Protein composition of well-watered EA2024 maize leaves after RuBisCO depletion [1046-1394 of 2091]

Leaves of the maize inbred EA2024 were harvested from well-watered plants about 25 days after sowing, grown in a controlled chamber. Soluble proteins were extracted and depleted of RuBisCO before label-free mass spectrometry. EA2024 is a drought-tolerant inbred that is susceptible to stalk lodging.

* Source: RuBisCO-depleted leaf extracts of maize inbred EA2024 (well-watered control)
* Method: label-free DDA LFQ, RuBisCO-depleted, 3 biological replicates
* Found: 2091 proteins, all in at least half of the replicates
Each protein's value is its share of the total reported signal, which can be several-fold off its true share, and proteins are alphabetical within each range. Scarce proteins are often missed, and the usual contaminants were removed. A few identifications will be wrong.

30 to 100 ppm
* Long-chain-fatty-acid-CoA ligase-like protein (A0A096TWZ2)
* Exportin-2 (A0A096UGL9)
* Anamorsin homolog (A0A1D6DTM6)
* Polyadenylate-binding protein RBP45C (A0A1D6DYL3)
* Phenylalanine ammonia-lyase (A0A1D6E5Z0)
* Putative leucyl-tRNA synthetase (A0A1D6ENT5)
* Ubiquitin receptor RAD23c (A0A1D6EPN2)
* Villin-4 (A0A1D6EXJ7)
* Aminopeptidase P1 (A0A1D6F6B1)
* Glutaminyl-tRNA synthetase (A0A1D6FGA9)
* WD-40 repeat-containing protein MSI4 (A0A1D6G366)
* Calreticulin-3 (A0A1D6G792)
* Pentatricopeptide repeat-containing protein (A0A1D6GCT3)
* Carotene isomerase3 (A0A1D6GDI4)
* Heterogeneous nuclear ribonucleoprotein 1 (A0A1D6GPQ4)
* Sucrose synthase (A0A1D6GWZ8)
* 3-isopropylmalate dehydratase large subunit (A0A1D6GZ86)
* Ras-related protein RABB1a (A0A1D6HBS0)
* Uncharacterized protein (A0A1D6HSP3)
* Polyadenylate-binding protein (A0A1D6I0G7)
* Voltage-dependent anion channel protein1b (A0A1D6I2X6)
* Protein disulfide isomerase8 (A0A1D6I5N9)
* ARP protein (REF) (A0A1D6I5W1)
* Protein transport protein SEC31 homolog B (A0A1D6ILN8)
* Phosphoenolpyruvate carboxylase family protein (A0A1D6JAN9)
* T-complex protein 1 subunit gamma (A0A1D6JSN1)
* Sucrose synthase (A0A1D6K2F6)
* Hexose transporter (A0A1D6K7N5)
* Nucleic acid binding protein (A0A1D6K8Q0)
* Diaminopimelate epimerase chloroplastic (A0A1D6KDX1)
* Sulfite oxidase1 (A0A1D6KJW0)
* Thioredoxin family protein (A0A1D6KML8)
* Peptidylprolyl isomerase (A0A1D6KNP5)
* Cell division control protein 48 homolog D (A0A1D6KUI9)
* Protein EXPORTIN 1A (A0A1D6LCA4)
* MA3 domain-containing protein (A0A1D6LEN8)
* Carboxypeptidase (A0A1D6M0I9)
* Phosphoribosylamine--glycine ligase chloroplastic (A0A1D6MBC9)
* Importin subunit alpha (A0A1D6MPN8)
* Elongated mesocotyl2 (A0A1D6P311)
* Beta-adaptin-like protein (A0A1D6PA27)
* Omega-amidase chloroplastic (A0A1D6PJ23)
* Pyrophosphate--fructose 6-phosphate 1-phosphotransferase subunit alpha (A0A1D6Q8I9)
* Nuclear speckle RNA-binding protein A (A0A1D6QMP3)
* Alcohol dehydrogenase 2 (ADH2) [P04707]
* Acetolactate synthase 1, chloroplastic (ALS1/ALS2) [Q41768]
* Aminoaldehyde dehydrogenase 1b (AMADH1B) [G5DDC2]
* Proteasome subunit alpha type (B4F822)
* Protein DJ-1 homolog D (B4F871)
* Electron transfer flavoprotein subunit alpha mitochondrial (B4F8E3)
* Putative beta-D-xylosidase 7 (B4F8R5)
* Senescence/dehydration-associated protein-related (B4F8T3)
* Alba DNA/RNA-binding protein (B4FAF8)
* Shikimate dehydrogenase1 (B4FAK2)
* protein-serine/threonine phosphatase (B4FBB9)
* Mitochondrial dicarboxylate/tricarboxylate transporter DTC (B4FBF6)
* T-complex protein 1 subunit eta (B4FBP0)
* Mannitol dehydrogenase (B4FBW5)
* 60S ribosomal protein L27 (B4FEE3)
* Pyruvate dehydrogenase E1 component subunit alpha (B4FGJ4)
* Histone H2A (B4FH55)
* ADP-ribosylation factor GTPase-activating protein AGD10 (B4FK00)
* Cytochrome B5 isoform D (B4FKH7)
* V-type proton ATPase subunit G (B4FMV3)
* SNF7 family protein (B4FN76)
* Diphosphocytidyl methyl erythritol synthase1 (B4FP01)
* Polyubiquitin 2 (B4FPT7)
* Histone1a (B4FQA5)
* Serine--tRNA ligase cytoplasmic (B4FQC4)
* Proline iminopeptidase (B4FQC9)
* PITH domain-containing protein (B4FR02)
* 14-3-3-like protein (B4FRG1)
* Succinate--CoA ligase (B4FRH5)
* Peptide deformylase (B4FRX0)
* Cysteine protease 1 (B4FS90)
* Uricase (B4FTA4)
* Fatty acid biosynthesis1 (B4FTC8)
* BURP domain protein RD22 (B4FTF3)
* 50S ribosomal protein L24 chloroplastic (B4FTJ3)
* Regulator of chromosome condensation2 (B4FTT2)
* Polyadenylate-binding protein RBP45C (B4FTW4)
* 30S ribosomal protein S1 (B4FUZ5)
* 40S ribosomal protein S10-1 (B4FW06)
* KH domain-containing protein (B4FWM3)
* Carboxypeptidase (B4FWQ4)
* Putative UDP-arabinopyranose mutase 5 (B4FX25)
* Beta-glucosidase 44 (B4G004)
* UDP-arabinopyranose mutase 3 (B4G039)
* 26S protease regulatory subunit 8 homolog B (B4G124)
* Ectonucleotide pyrophosphatase/phosphodiesterase 1 (B6SGJ5)
* 1,2-dihydroxy-3-keto-5-methylthiopentene dioxygenase (B6SKN3)
* 40S ribosomal protein S9 (B6SZS2)
* S-formylglutathione hydrolase (B6T2Y5)
* 60S ribosomal protein L17 (B6T595)
* Ubiquitin carboxyl-terminal hydrolase 6 (B6T6V5)
* 60S ribosomal protein L7a-1 (B6T769)
* T-complex protein 1 subunit zeta (B6T8Q5)
* Plasminogen activator inhibitor 1 RNA-binding protein (B6T8U0)
* 4-diphosphocytidyl-2-C-methyl-D-erythritol kinase (B6TB55)
* 60S ribosomal protein L9-1 (B6TH42)
* Stress protein (B6TIK3)
* Ubiquilin-1 (B6TNT9)
* Eukaryotic translation initiation factor 2 gamma subunit (B6TNU0)
* Nascent polypeptide-associated complex alpha subunit-like protein (B6TQL6)
* Carboxypeptidase (B6TQW0)
* Auxin-repressed 12.5 kDa protein (B6TQX4)
* Serine carboxypeptidase 1 (B6TXF8)
* OTU-like cysteine protease family protein (B6U242)
* Zinc-binding protein (B6UAW2)
* Histidinol dehydrogenase, chloroplastic (B8A2L1)
* Anthocyanidin 3-O-glucosyltransferase (BZ1) [P16166]
* Putative plastid-lipid-associated protein 13 chloroplastic (C0HEG7)
* Copper-transporting atpase paa1 (C0HF09)
* T-complex protein 1 subunit delta (C0HGT5)
* Coatomer subunit zeta-2 (C0P2M7)
* Calreticulin-3 (C0P3S3)
* T-complex protein 1 subunit theta (C0P8C6)
* Outer envelope pore protein 24A chloroplastic (C0P9R5)
* Ras-related protein RABG3f (C0PD71)
* Heat shock protein 90-6 mitochondrial (C0PDG3)
* AP-4 complex subunit epsilon (C0PHF1)
* Soluble inorganic pyrophosphatase 2 (C0PK04)
* D-3-phosphoglycerate dehydrogenase (C0PLN9)
* Trigger factor (C0PNG7)
* Chalcone synthase C2 (C2) [P24825]
* Amidase 1 (C4IZS6)
* Phosphoribosylformylglycinamidine cyclo-ligase (C4JA40)
* Chalcone--flavanone isomerase (CHI) [Q08704]
* ATP-dependent Clp protease proteolytic subunit (clpP) [P26567]
* Chaperonin CPN60-1, mitochondrial (CPN60I) [P29185]
* Allene oxide synthase 2 (CYP74A2_1) [A0A096PQR7]
* D-amino-acid oxidase (DAO) [C0PBF8]
* Alcohol dehydrogenase class-3 (FDH) [P93629]
* GTP-binding protein TypA (G3K3T1)
* Glutathione S-transferase 4 (GST4) [P46420]
* Hemoglobin 2 (Hb2) [Q3S3T0]
* Spliceosome RNA helicase BAT1 isoform 1 (K7UTZ2)
* S-adenosyl-L-methionine-dependent methyltransferase superfamily protein (K7V8L3)
* Thioredoxin (K7VBY5)
* Blue fluorescent1 (K7WHC8)
* Uroporphyrinogen decarboxylase, chloroplastic (LES22) [O81220]
* Protein phosphatase 2C isoform epsilon (LOC100191167) [B4F7V3]
* Acid phosphatase 1 (LOC100191194) [B4F7Y5]
* Glutamate decarboxylase (LOC100191549) [B4F972]
* KH domain-containing protein (LOC100191655) [B4F9M6]
* Uncharacterized protein (LOC100191713) [B4F9W1]
* NAD(P)-binding Rossmann-fold superfamily protein (LOC100192036) [B4FB27]
* Eukaryotic translation initiation factor 3 subunit G (LOC100192580) [B4FBV8]
* Triose phosphate isomerase2 (LOC100193000) [A0A1D6ETY2]
* p-loop containing nucleoside triphosphate hydrolase superfamily protein (LOC100193266) [B4FEF1]
* Protein LRP16 (LOC100193297) [B6SKT6]
* 26S proteasome non-ATPase regulatory subunit 11-like protein (LOC100193485) [B4FF65]
* Malate dehydrogenase (LOC100193491) [B4FZW5]
* ATP-dependent RNA helicase DBP5 (LOC100193503) [B6SLS0]
* Malate dehydrogenase (LOC100193663) [B4FFV3]
* Guanine nucleotide-binding protein beta subunit-like protein (LOC100216946) [B4FKM1]
* Glycosyltransferase (LOC100217238) [B4FM47]
* Calmodulin (LOC100272455) [B4FNQ8]
* Diaminopimelate decarboxylase 2 chloroplastic (LOC100273126) [B4FT32]
* Dirigent protein (LOC100273230) [A0A1D6HR40]
* Uncharacterized protein (LOC100273400) [B4FV96]
* Glutaredoxin-C5 chloroplastic (LOC100273447) [B4FRD4]
* Tropinone reductase-like protein (LOC100273624) [B4FFM6]
* Peroxiredoxin-2F mitochondrial (LOC100273860) [B4FSM5]
* Nuclear pore complex protein NUP50A (LOC100273971) [B4FYD7]
* Photosynthetic NDH subunit of subcomplex B 5 chloroplastic (LOC100274305) [B4G054]
* IAA-amino acid hydrolase ILR1-like 4 (LOC100274316) [B4F861]
* Nuclear transport factor 2 (NTF2) family protein (LOC100275228) [K7V1E4]
* Uncharacterized protein (LOC100275243) [B6SQD9]
* Protein RETICULATA-RELATED 3 chloroplastic (LOC100276764) [K7VP16]
* AT5g02160-like protein (LOC100277183) [B6TQK0]
* Rubisco accumulation factor2 (LOC100277322) [B6TSX9]
* Thioredoxin superfamily protein (LOC100278440) [B4FKW0]
* LysM domain-containing GPI-anchored protein 2 (LOC100280377) [C0PNW8]
* Putative thioredoxin superfamily protein (LOC100280852) [B6SNA1]
* CDGSH iron-sulfur domain-containing protein NEET (LOC100280965) [B6SQE2]
* Tic62 protein (LOC100281300) [B6SU61]
* 50S ribosomal protein L5 (LOC100281329) [B6SST7]
* Plastid-specific 30S ribosomal protein 2 (LOC100281348) [B6SUJ3]
* Fasciclin-like arabinogalactan protein 7 (LOC100281475) [B6SHU5]
* Peptide-methionine (R)-S-oxide reductase (LOC100282023) [B6T2N3]
* BolA-like protein (LOC100282070) [B6SIB6]
* Haloacid dehalogenase-like hydrolase domain-containing protein Sgpp (LOC100282116) [B4FN43]
* Glucose-6-phosphate 1-epimerase (LOC100282376) [B6T6S5]
* Chaperonin (LOC100282681) [B6TAA7]
* Carboxypeptidase (LOC100282964) [C0P8L3]
* GroES-like zinc-binding alcohol dehydrogenase family protein (LOC100283093) [B6TEK2]
* Nucleic acid-binding OB-fold-like protein (LOC100283737) [B4FSC5]
* GDP-L-fucose synthase 1 (LOC100283867) [B6TMJ8]
* Peptide methionine sulfoxide reductase (LOC100283982) [B6TNT5]
* Carnitine racemase/ catalytic (LOC100284027) [B6TPA4]
* Peptidyl-prolyl cis-trans isomerase (LOC100284136) [B6TQC5]
* Copper-transporting ATPase PAA1 (LOC100284630) [B6TVS8]
* 10-deacetylbaccatin III 10-O-acetyltransferase (LOC100284805) [B6TXM6]
* Gibberellin receptor GID1L2 (LOC100284807) [B6TXN5]
* Multiple organellar RNA editing factor 9 chloroplastic (LOC100284899) [C0P4F3]
* Polygalacturonase inhibitor 1 (LOC100284936) [B6TYX7]
* Subtilisin-like protease (LOC100285183) [A0A1D6KWW2]
* Phosphoserine phosphatase chloroplastic (LOC100285190) [K7U915]
* Ribosome-like protein (LOC100285469) [B6U581]
* Chlorophyll A-B binding family protein (LOC100285503) [B4FDC9]
* ABA-responsive protein (LOC100285725) [K7TFB6]
* Protein YLS3 (LOC100285826) [C0PN00]
* EMB1374 isoform 1 (LOC100286086) [K7V945]
* Calcium-dependent protein kinase, isoform 2 (LOC100286149) [B6UF43]
* 3-isopropylmalate dehydratase small subunit 2 (LOC100286245) [A0A096UAZ3]
* CHL-CPN10 (LOC100381273) [B4FAE4]
* Fasciclin-like arabinogalactan protein 10 (LOC100383093) [C0PD01]
* NADPH:quinone oxidoreductase (LOC101027095) [B4FWN1]
* 40S ribosomal protein S2-1 (LOC103625791) [A0A1D6GF42]
* Alanine--glyoxylate aminotransferase 2 homolog 1 mitochondrial (LOC103631778) [A0A1D6JQ63]
* Long chain acyl-CoA synthetase 5 (LOC103632349) [A0A096PQY2]
* NAD(P)H-quinone oxidoreductase subunit U chloroplastic (LOC103640914) [K7TFI4]
* 30S ribosomal protein S5 chloroplastic (LOC103643355) [C0PEC4]
* Oxygen-evolving enhancer protein 3 (LOC103646199) [A0A1D6E5W5]
* Potassium/sodium hyperpolarization-activated cyclic nucleotide-gated channel 1 (LOC103651360) [A0A1D6NFV3]
* Signal recognition particle 54 kDa protein chloroplastic (LOC103654352) [K7UMB3]
* Peroxidase (LOC542505) [A0A1D6LYW3]
* Glutathione transferase5 (LOC542734) [A0A1D6L6U6]
* MEK homolog1 (O49975)
* 12-oxo-phytodienoic acid reductase8 (OPR8) [Q49HD7]
* Proteasome subunit alpha type (PAA1_2) [C0PFK3]
* Proliferating cell nuclear antigen (PCNA) [Q43266]
* Protein P21 (pco103560(319)) [A0A1D6KZ34]
* Protein disulfide isomerase7 (PDIL2-2) [Q5EUD6]
* Aquaporin PIP2-2 (PIP2-2) [Q9ATM8]
* Aquaporin PIP2-4 (PIP2-4/PIP2-3) [Q9ATM6]
* Phospholipase D alpha 1 (PLD1) [Q43270]
* 2C-type protein phosphatase protein (PP2C28) [B6U2F2]
* Adenylosuccinate synthetase, chloroplastic (PURA) [O24578]
* Large ribosomal subunit protein uL2cz/uL2cy (rpl2-A) [P17788]
* Small ribosomal subunit protein bS16c (rps16) [P27723]
* Small ribosomal subunit protein uS7cz/uS7cy (rps7-A) [P12339]
* Protein SGT1 homolog (SGT1) [A0A3L6DPG1]
* Sec-independent protein translocase protein TATA, chloroplastic (TATA) [Q9XFJ8]
* Sec-independent protein translocase protein TATB, chloroplastic (TATB) [O48950]
* Thiamine thiazole synthase 2, chloroplastic (THI1-2) [Q41739]
* TIL-2-Zea mays Temperature-induced lipocalin-2 (TIL-2) [Q38JE3]
* Gamma-tocopherol methyltransferase (TMT) [Q1PBH6]
* Tubulin beta-3 chain (TUBB3/TUBB4) [Q43695]
* Outer mitochondrial membrane protein porin (vdac2) [Q9SPD7]
* Prefoldin subunit 4 (vip3) [Q9AR47]
* Zeta-carotene desaturase, chloroplastic/chromoplastic (ZDS1) [Q9ZTP4]
* Orf protein (ZEAMMB73_Zm00001d002353) [A0A1D6DZW5]
* Putative beta-D-xylosidase 6 (ZEAMMB73_Zm00001d002853) [A0A1D6E4T9]
* Plant UBX domain-containing protein 4 (ZEAMMB73_Zm00001d003393) [A0A1D6E917]
* Abscisic acid stress ripening3 (ZEAMMB73_Zm00001d003712) [A0A1D6EB22]
* Bifunctional inhibitor/lipid-transfer protein/seed storage 2S albumin superfamily protein (ZEAMMB73_Zm00001d003760) [C0PBS3]
* Uncharacterized protein (ZEAMMB73_Zm00001d003839) [B4G113]
* Thylakoid lumenal 15.0 kDa protein 2 chloroplastic (ZEAMMB73_Zm00001d004392) [C0PC17]
* Cysteine proteinases superfamily protein (ZEAMMB73_Zm00001d005391) [B4FS65]
* Putative DUF1421 domain family protein (ZEAMMB73_Zm00001d008708) [K7VAN4]
* Double-stranded DNA-binding family protein (ZEAMMB73_Zm00001d009445) [B4FN06]
* Uncharacterized protein (ZEAMMB73_Zm00001d009969) [K7VUG4]
* Folate gamma-glutamyl hydrolase (ZEAMMB73_Zm00001d010744) [A0A1D6FTB8]
* Fasciclin-like arabinogalactan protein 11 (ZEAMMB73_Zm00001d010832) [A0A1D6FU89]
* Subtilisin-chymotrypsin inhibitor-2A (ZEAMMB73_Zm00001d011079) [B6U463]
* Pop3 peptide (ZEAMMB73_Zm00001d011286) [B6T914]
* Uroporphyrinogen decarboxylase (ZEAMMB73_Zm00001d011386) [A0A1D6FZP4]
* Dynamin-related protein 3A (ZEAMMB73_Zm00001d012027) [A0A1D6G5W6]
* Uncharacterized protein (ZEAMMB73_Zm00001d012088) [K7VA33]
* SOUL heme-binding family protein (ZEAMMB73_Zm00001d012378) [B4G0H7]
* Glycerophosphodiester phosphodiesterase GDPD5 (ZEAMMB73_Zm00001d012677) [A0A1D6GAZ6]
* Peptidylprolyl isomerase (ZEAMMB73_Zm00001d013455) [A0A1D6GJM6]
* Proteasome subunit beta (ZEAMMB73_Zm00001d013505) [A0A1D6GK62]
* Methyl-CpG-binding domain-containing protein 11 (ZEAMMB73_Zm00001d013667) [A0A1D6GLD8]
* 3-ketoacyl-CoA thiolase 2 peroxisomal (ZEAMMB73_Zm00001d014093) [C0P820]
* Calcium-binding EF-hand family protein (ZEAMMB73_Zm00001d014325) [B4FAC9]
* Shepherd-like1 (ZEAMMB73_Zm00001d014792) [A0A1D6GWE1]
* Nana plant2 (ZEAMMB73_Zm00001d014887) [A0A096QRL3]
* Nucleoid-associated protein chloroplastic (ZEAMMB73_Zm00001d015505) [A0A1D6H2K7]
* Protein disulfide isomerase-like 1-2 (ZEAMMB73_Zm00001d016017) [A0A1D6H543]
* PREFOLDIN 1 (ZEAMMB73_Zm00001d016458) [A0A1D6H7X6]
* Photosynthetic NDH subunit of lumenal location 2 chloroplastic (ZEAMMB73_Zm00001d016943) [A0A1D6HBD7]
* Photosynthetic NDH subunit of subcomplex B 4 chloroplastic (ZEAMMB73_Zm00001d018030) [A0A1D6HK97]
* Cytochrome b6-f complex subunit 4 (ZEAMMB73_Zm00001d018162) [A0A1D6HL77]
* Bifunctional D-cysteine desulfhydrase/1-aminocyclopropane-1-carboxylate deaminase mitochondrial (ZEAMMB73_Zm00001d018230) [A0A1D6HLQ1]
* Pyridoxal 5-phosphate synthase-like subunit PDX1.2 (ZEAMMB73_Zm00001d018633) [B4FRZ2]
* Tetratricopeptide repeat (TPR)-like superfamily protein (ZEAMMB73_Zm00001d019501) [A0A1D6HXX8]
* Phosphoglucosamine mutase family protein (ZEAMMB73_Zm00001d019568) [A0A1D6HYS5]
* Gibberellin receptor GID1L2 (ZEAMMB73_Zm00001d020732) [B6T2X8]
* Glutathione transferase GST 23 (ZEAMMB73_Zm00001d020780) [Q9FQA3]
* Ribulose-phosphate 3-epimerase (ZEAMMB73_Zm00001d021050) [A0A1D6I841]
* 60S ribosomal protein L14-1 (ZEAMMB73_Zm00001d021445) [A0A1D6IB46]
* Cathepsin B-like cysteine proteinase 3 (ZEAMMB73_Zm00001d021615) [A0A1D6ICV7]
* 2-isopropylmalate synthase 1 chloroplastic (ZEAMMB73_Zm00001d023243) [C0P8I4]
* ACT domain-containing protein ACR12 (ZEAMMB73_Zm00001d023423) [B4FRX2]
* Soluble epoxide hydrolase (ZEAMMB73_Zm00001d023651) [K7TN03]
* Lumazine-binding family protein (ZEAMMB73_Zm00001d023836) [K7TJR8]
* Xyloglucan endotransglucosylase/hydrolase (ZEAMMB73_Zm00001d024379) [B4FTH5]
* Dihydrolipoyllysine-residue succinyltransferase component of 2-oxoglutarate dehydrogenase complex (ZEAMMB73_Zm00001d025258) [A0A1D6J5X9]
* Putative plastid-lipid-associated protein 2 chloroplastic (ZEAMMB73_Zm00001d025574) [K7UIX3]
* Thioredoxin-like 4 (ZEAMMB73_Zm00001d026368) [B6THR4]
* Cell division protein FtsZ homolog 2-2 chloroplastic (ZEAMMB73_Zm00001d026669) [A0A1D6JIK2]
* mitochondrial import inner membrane translocase subunit Tim9 (ZEAMMB73_Zm00001d027342) [B4FU14]
* Signal recognition particle 43 kDa protein chloroplastic (ZEAMMB73_Zm00001d027518) [A0A1D6JMT9]
* Arginine biosynthesis bifunctional protein ArgJ, chloroplastic (ZEAMMB73_Zm00001d028662) [C0PF72]
* Nucleoredoxin1 (ZEAMMB73_Zm00001d029457) [A0A1D6K5D2]
* Glucose-6-phosphate 1-dehydrogenase (ZEAMMB73_Zm00001d029502) [A0A1D6K5L6]
* Serine hydroxymethyltransferase (ZEAMMB73_Zm00001d030859) [A0A1D6KEP0]
* Flowering locus K homology domain (ZEAMMB73_Zm00001d030968) [C0P3W2]
* Aminoacylase-1 (ZEAMMB73_Zm00001d031473) [A0A1D6KJ07]
* Purple acid phosphatase (ZEAMMB73_Zm00001d031657) [A0A1D6KKC7]
* Aminopeptidase (ZEAMMB73_Zm00001d032282) [A0A1D6KPN0]
* 60S ribosomal protein L21-1 (ZEAMMB73_Zm00001d032760) [A0A1D6KTT8]
* Inosine triphosphate pyrophosphatase (ZEAMMB73_Zm00001d032804) [B6TNW8]
* Adenylyl cyclase-associated protein (ZEAMMB73_Zm00001d033830) [A0A1D6L2Q2]
* Exhydrolase II (ZEAMMB73_Zm00001d034017) [A0A1D6L4F1]
* Histone H1 (ZEAMMB73_Zm00001d034479) [B6TGH8]
* Monothiol glutaredoxin-S14 chloroplastic (ZEAMMB73_Zm00001d034857) [C0P5A2]
* Acyl-CoA N-acyltransferase (NAT) superfamily protein (ZEAMMB73_Zm00001d034969) [A0A1D6LDB6]
* Beta-hexosaminidase (ZEAMMB73_Zm00001d035598) [A0A1D6LHI9]
* Endoplasmin-like protein (ZEAMMB73_Zm00001d036401) [A0A1D6LMW9]
* Glutathione transferase19 (ZEAMMB73_Zm00001d036951) [A0A1D6LSN2]
* ARM repeat superfamily protein (ZEAMMB73_Zm00001d038021) [A0A1D6M2S2]
* Protein RETICULATA-RELATED 4 chloroplastic (ZEAMMB73_Zm00001d038085) [A0A1D6M325]
* Fasciclin-like arabinogalactan protein 11 (ZEAMMB73_Zm00001d039770) [A0A1D6ML27]
* Protein SUPPRESSOR OF K(+) TRANSPORT GROWTH DEFECT 1 (ZEAMMB73_Zm00001d039904) [B8A2W9]
* T-complex protein 1 subunit beta (ZEAMMB73_Zm00001d040257) [A0A1D6MPG6]
* Ribonuclease 2 (ZEAMMB73_Zm00001d042512) [A0A1D6N4Q2]
* Acyl-coenzyme A oxidase (ZEAMMB73_Zm00001d042884) [A0A1D6N7A4]
* Osmotin-like protein (ZEAMMB73_Zm00001d042926) [A0A1D6N7J6]
* Universal stress protein PHOS34 (ZEAMMB73_Zm00001d043261) [A0A1D6N9T5]
* Adenylate kinase 4 (ZEAMMB73_Zm00001d044103) [C4J093]
* Chalcone-flavonone isomerase family protein (ZEAMMB73_Zm00001d044683) [A0A1D6NQP7]
* Binding partner of ACD11 1 (ZEAMMB73_Zm00001d045559) [C4JA36]
* Protein TIC 21 chloroplastic (ZEAMMB73_Zm00001d046629) [A0A1D6P450]
* D-3-phosphoglycerate dehydrogenase (ZEAMMB73_Zm00001d046923) [B4G011]
* Protein TOPLESS (ZEAMMB73_Zm00001d047897) [A0A1D6PEL8]
* Putative inactive receptor kinase (ZEAMMB73_Zm00001d048053) [K7WFR7]
* Peptidase beta subunit (ZEAMMB73_Zm00001d048102) [A0A1D6PHI2]
* Photosynthetic NDH subunit of subcomplex B 2 chloroplastic (ZEAMMB73_Zm00001d048422) [B4FWG2]
* Pectin lyase-like superfamily protein (ZEAMMB73_Zm00001d048696) [A0A1D6PNR8]
* Seryl-tRNA synthetase (ZEAMMB73_Zm00001d048856) [A0A1D6PQL4]
* Pathogenesis-related protein3 (ZEAMMB73_Zm00001d048947) [K7UPV6]
* GDP-mannose 3,5-epimerase 2 isoform 1 (ZEAMMB73_Zm00001d048954) [K7U9F9]
* 6-phosphogluconate dehydrogenase, decarboxylating (ZEAMMB73_Zm00001d049187) [K7TVZ1]
* Alpha carbonic anhydrase 1 chloroplastic (ZEAMMB73_Zm00001d049240) [B4FMZ2]
* Putative aminotransferase class III superfamily protein (ZEAMMB73_Zm00001d049380) [K7URA3]
* IMP dehydrogenase (ZEAMMB73_Zm00001d050130) [B6T3S5]
* 2-Cys peroxiredoxin BAS1 chloroplastic (ZEAMMB73_Zm00001d050666) [C4J9M7]
* GrpE protein homolog (ZEAMMB73_Zm00001d051062) [K7UWX4]
* ATP-dependent Clp protease proteolytic subunit (ZEAMMB73_Zm00001d051203) [B4FUS5]
* GDSL esterase/lipase LTL1 (ZEAMMB73_Zm00001d051923) [K7U4Q3]
* NAD(P)-binding Rossmann-fold superfamily protein (ZEAMMB73_Zm00001d053067) [B4FWV7]
* L-ascorbate peroxidase 3 peroxisomal (ZEAMMB73_Zm00001d053223) [A0A1D6QMU5]
* Fasciclin-like arabinogalactan protein 6 (ZEAMMB73_Zm00001d053288) [B4FV00]
* SWIB/MDM2 domain superfamily protein (ZEAMMB73_Zm00001d053979) [B4FFV2]
* Peptidylprolyl isomerase (ZEAMMB73_Zm00001d054015) [A0A1D6QUK7]